**phosphoglucomutase (alpha-D-glucose-1,6-bisphosphate-dependent) (A0A0R0EDW0), Glycine max**

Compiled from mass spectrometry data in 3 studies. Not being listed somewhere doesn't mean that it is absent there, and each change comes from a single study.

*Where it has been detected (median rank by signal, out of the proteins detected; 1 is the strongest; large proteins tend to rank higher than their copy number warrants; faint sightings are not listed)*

  alternative protein food	#890 of 4300 (1 study)
  leaf	#1400 of 7200 (1 study)
  seed	#1100 of 3500 (1 study)